ZNF318 – Zinc finger protein 318 in Chlorocebus sabaeus

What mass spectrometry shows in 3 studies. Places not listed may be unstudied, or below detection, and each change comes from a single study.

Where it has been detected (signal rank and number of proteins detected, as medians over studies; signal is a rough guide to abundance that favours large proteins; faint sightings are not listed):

  Vero E6 cells (Chlorocebus sabaeus with Severe acute respiratory syndrome coronavirus 2) [no. 2400 of 6100 (1 study)]
  Vero E6 cells [no. 2600 of 5100 (2 studies, 2500 to 2700)]
  COS-7 cells [no. 5500 of 7900 (1 study)]